# hnrnpr, Heterogeneous nuclear ribonucleoprotein R, Danio rerio

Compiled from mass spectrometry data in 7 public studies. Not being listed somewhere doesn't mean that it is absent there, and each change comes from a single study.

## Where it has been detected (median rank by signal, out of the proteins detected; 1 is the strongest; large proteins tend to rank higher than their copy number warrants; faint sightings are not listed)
  larva | #540 of 3700 (2 studies, 490 to 590)
  eye | #490 of 2700 (1 study)
  PAC2 cells | #1100 of 6400 (1 study)
  atrium | #1800 of 5300 (1 study)
  liver | #1900 of 5200 (1 study)
  ventricle | #1900 of 5000 (1 study)
  larval trunk | #2300 of 5700 (1 study)